Title: Bos taurus ARHGEF1 – Rho guanine nucleotide exchange factor 1

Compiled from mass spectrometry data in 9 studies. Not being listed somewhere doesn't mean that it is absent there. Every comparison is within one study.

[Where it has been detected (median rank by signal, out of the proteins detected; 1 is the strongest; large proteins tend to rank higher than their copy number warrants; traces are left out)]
- peripheral blood lymphocytes; rank 470 of 1900 (1 study)
- MDBK cells; rank 910 of 3100 (1 study)
- MDBK cells (Bos taurus with Caprine alphaherpesvirus 1); rank 940 of 3100 (1 study)
- granulosa cells; rank 1200 of 4100 (1 study)
- milk somatic cells; rank 750 of 1500 (1 study)
- rumen epithelium; rank 1400 of 3000 (1 study)
- submandibular gland; rank 1600 of 3100 (1 study)
- kidney; rank 2300 of 5200 (1 study)
- myoblasts; rank 2300 of 4800 (1 study)
- testis; rank 2800 of 4400 (1 study)